== Uncharacterized protein (CHLRE_05g243800v5) in Chlamydomonas reinhardtii ==

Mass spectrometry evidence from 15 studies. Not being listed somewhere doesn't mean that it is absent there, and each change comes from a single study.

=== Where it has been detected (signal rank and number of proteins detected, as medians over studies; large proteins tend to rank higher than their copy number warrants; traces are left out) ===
cultured cells | no. 250 of 2600 (12 studies, middle half 200 to 510)

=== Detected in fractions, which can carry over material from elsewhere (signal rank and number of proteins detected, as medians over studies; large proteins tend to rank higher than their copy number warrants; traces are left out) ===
thylakoids, BN-PAGE gel region | no. 67 of 820 (1 study)
cultured cells, thylakoids | no. 120 of 2200 (1 study)
cultured cells, thylakoid membranes | no. 150 of 1300 (1 study)
cultured cells, membranes | no. 400 of 1800 (1 study)